ZIC5 – Zinc finger protein ZIC 5, Homo sapiens

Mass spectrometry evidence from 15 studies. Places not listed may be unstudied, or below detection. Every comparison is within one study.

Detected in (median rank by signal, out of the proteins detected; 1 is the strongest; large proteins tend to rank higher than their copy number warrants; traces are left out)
- induced pluripotent stem cells — rank 4100 of 7800 (6 studies, 3300 to 4800)
- Flp-In T-REx 293 cells — rank 4300 of 8300 (1 study)
- embryoid bodies — rank 4500 of 7200 (1 study)
- HEK293T cells — rank 4900 of 8500 (3 studies, 2800 to 6200)

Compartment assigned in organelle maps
- nucleus — NCI-H1568 cells

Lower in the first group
- NDUFAF1 knockout vs wild type, in human HEK293T cells: 1.5x (n=3)
- MG132 vs DMSO in complete medium, in human HEK293T cells: 1.8x (n=4)
- MG132 vs DMSO in cysteine-free medium, in human HEK293T cells: 2.1x (n=4)
- induced hepatocytes vs iPSCs, both control, in induced hepatocytes differentiated from human iPSCs in culture vs human induced pluripotent stem cells: quantified only in iPSC control (n=5)
- 9 days of differentiation vs undifferentiated iPSCs, in human iPSC-derived NGN2-induced glial-free excitatory neurons (igNeurons) differentiated from iPSCs: quantified only in iPSC day 0 (n=3)
- day 40 neurons vs undifferentiated iPSCs, in human iPSC-derived NGN2-induced glial-free excitatory neurons (igNeurons) differentiated from iPSCs: quantified only in iPSC day 0 (n=3)
- day 7 of neuronal induction vs undifferentiated iPSCs, in human iPSC-derived cells carrying doxycycline-inducible NGN2, cultured feeder-free: 6.1x (n=3)
- day 14 of neuronal induction vs undifferentiated iPSCs, in human iPSC-derived cells carrying doxycycline-inducible NGN2, cultured feeder-free: 4.5x (n=3)
- day 3 of neuronal differentiation vs undifferentiated iPSCs, in human KOLF2.1J iPSCs differentiated into neurons in culture: 12x (n=5)
- day 7 of neuronal differentiation vs undifferentiated iPSCs, in human KOLF2.1J iPSCs differentiated into neurons in culture: quantified only in day 0 (n=5)
- day 10 of neuronal differentiation vs undifferentiated iPSCs, in human KOLF2.1J iPSCs differentiated into neurons in culture: quantified only in day 0 (n=5)
- day 14 of neuronal differentiation vs undifferentiated iPSCs, in human KOLF2.1J iPSCs differentiated into neurons in culture: quantified only in day 0 (n=5); this study has 2 more such comparisons
- 8 days vs 0 min of differentiation, in human pluripotent stem cells differentiating into cerebral organoids: 1.5x (n=4)

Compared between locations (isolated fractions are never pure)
- nucleus vs whole cell input, in human neural stem cells: 3.5x higher (n=4)

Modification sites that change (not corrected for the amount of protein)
- Y564 phosphorylation (Q96T25): 10% serum (10 min) vs untreated, in human DLD-1 cells: 7.3x lower (n=4)